== 40S ribosomal protein S2 (XP_017277251.1), Kryptolebias marmoratus ==

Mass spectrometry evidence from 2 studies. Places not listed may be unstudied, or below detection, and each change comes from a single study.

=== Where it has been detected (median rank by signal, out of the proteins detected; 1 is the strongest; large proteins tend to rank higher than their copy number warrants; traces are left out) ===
- liver [no. 75 of 800 (1 study)]
- gonad [no. 150 of 370 (1 study)]
- brain [no. 250 of 810 (1 study)]
- forebrain [no. 360 of 1200 (1 study)]